## Lipids in blood serum of human colorectal cancer patients (positive-ion lipidomics)

Serum was collected from people with colorectal cancer at stages I to IV, as part of a project that also profiled their visceral and subcutaneous fat. Lipids were extracted and measured by reversed-phase liquid chromatography with high-resolution mass spectrometry in positive-ion mode. This mode suits choline-containing lipids such as phosphatidylcholines, sphingomyelins and lysophosphatidylcholines, and also triglycerides.

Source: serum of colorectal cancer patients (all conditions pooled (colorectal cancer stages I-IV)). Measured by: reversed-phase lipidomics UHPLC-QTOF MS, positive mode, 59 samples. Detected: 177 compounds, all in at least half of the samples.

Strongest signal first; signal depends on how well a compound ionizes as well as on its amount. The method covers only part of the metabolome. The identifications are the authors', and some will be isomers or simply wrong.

* PC 34:2
* PC 18:1_16:0
* PC 36:2
* PC 38:6
* TG 50:2
* SM 18:1;O2/16:0
* LPC 16:0
* PC 36:1
* TG 48:1
* TG 52:1
* SM 18:1;O2/24:1
* PC 38:3
* PC 40:6
* PC 36:4
* TG 54:2
* TG 54:5
* PC 32:1
* LPC 18:2
* SM 40:1;O2
* LPC 18:0
* SM 18:2;O2/24:1
* SM 16:1;O2/20:1
* SM 16:1;O2/20:0
* TG 56:6
* PC 16:0_16:0
* PC 38:4
* PC 35:4
* SM 18:1;O2/16:1
* LPC 18:1
* PC O-38:5
* SM 42:1;O2
* PC P-36:4 or PC O-36:5
* SM 38:1;O2
* CE 18:2
* TG 56:5
* TG 51:2
* SM 40:2;O2
* PC 40:5
* SM 18:1;O2/14:0
* TG 50:0
* SM 41:1;O2
* TG 46:0
* PC 34:3
* PC 30:0
* PC P-34:2 or PC O-34:3
* Choline
* PC P-38:3 or PC O-38:4
* SM 33:1;O2
* LPC 20:4
* TG 53:2
* SM 18:2;O2/23:0
* Creatine
* PC 33:1
* PC P-34:1 or PC O-34:2
* PC P-34:0 or PC O-34:1
* TG 53:3
* SM 38:2
* PC 33:2
* PC 32:2
* TG 51:1
* TG 54:1
* PC 35:1
* SM 18:1;O2/21:0
* TG 50:4
* PC 38:2
* PC 34:0
* Cholesterol
* PG 18:2_18:0
* PC 40:4
* CAR 2:0
* TG 48:3
* PC 38:8
* Cer 42:1;O2
* TG 56:3
* CE 18:1
* TG 52:0
* PC O-36:3
* PC O-32:1
* PC O-40:7
* TG 53:4
* SM 43:2;O2
* PC P-36:3
* TG 46:2
* LacCer 18:1;O2/16:0
* PC O-44:5 or PC P-44:4
* PE P-38:4
* PC P-40:4 or PC O-40:5
* PC 34:4
* LPC 16:1
* LPC 20:3
* PC 37:5
* Cer 42:2;O2
* LPC 22:6
* PC 40:7
* TG 56:1
* PC P-42:4 or PC O-42:5
* PC 35:3
* SM 36:0
* PE 38:6
* PE P-36:4 or PE O-36:5
* TG 44:1
* PC O-40:6 or PC P-40:5
* DG 36:3
* TG 56:2
* CAR 10:0
* TG 56:4
* TG 58:2
* Cer 40:1;O2
* Cer 18:1;O2/23:0
* TG 58:1
* TG 49:0
* LPC 14:0
* PC 37:2
* PC P-40:3 or PC O-40:4
* PE P-38:5
* TG 58:6
* PC 40:8
* TG 56:0
* PC 31:0
* PC 37:6
* SM 18:2;O2/14:0
* CAR 18:1
* TG 58:10
* TG 52:6
* LPC 15:0
* PC 36:6
* TG 60:2
* TG 53:1
* DG 36:2
* TG 42:0
* CAR 16:0
* PC P-38:2 or PC O-38:3
* CAR 8:0
* LPC P-16:0 or LPC O-16:1
* SM 43:1
* PC P-42:3 or PC O-42:4
* SM 40:0;O2
* LPC O-16:0
* PC 30:1
* TG 55:3
* LPC 20:5
* DG 34:1
* SM 18:1;O2/12:0
* CAR 14:1
* TG 50:5
* PC P-42:5 or PC O-42:6
* TG 44:2
* TG 42:1
* TG 60:3
* SM 18:0;O2/14:0
* PC O-34:0
* TG 51:0
* PC 28:0
* PE P-34:2
* CAR 18:2
* SM 18:2;O2/18:1
* PE 36:1
* TG 46:3
* LPC 22:5
* PC 42:10
* TG 55:1
* LPC P-18:0 or LPC O-18:1
* TG 60:11
* TG 48:4
* SM 44:2;O2
* TG 58:3
* TG 55:2
* GlcCer 42:1;O2
* TG 57:2
* CAR 18:0
* PC 42:5
* LPC 20:1
* LPC 17:1
* LPE 18:0
* CAR 14:0
* PC 16:0_9:0;CHO
* CAR 16:1

Phosphatidylcholines lead the list, with PC 34:2 and PC 36:2 near the top, followed by triglycerides, sphingomyelins and LPC 16:0, which is typical of human serum lipoproteins. Small polar metabolites such as choline, creatine and acetylcarnitine are also detected. The 59 serum samples come from a study of 50 patients, so some are likely repeats from the same people.